**Chlorocebus sabaeus NCAPH – Condensin complex subunit 2**

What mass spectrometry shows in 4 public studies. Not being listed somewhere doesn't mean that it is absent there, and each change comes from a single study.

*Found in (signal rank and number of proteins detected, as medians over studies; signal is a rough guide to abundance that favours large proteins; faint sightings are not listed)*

• COS-7 cells — no. 1500 of 7900 (1 study)
• Vero E6 cells — no. 2100 of 4000 (1 study)
• Vero E6 cells (Chlorocebus sabaeus with Severe acute respiratory syndrome coronavirus 2) — no. 2900 of 4400 (3 studies, 1700 to 4300)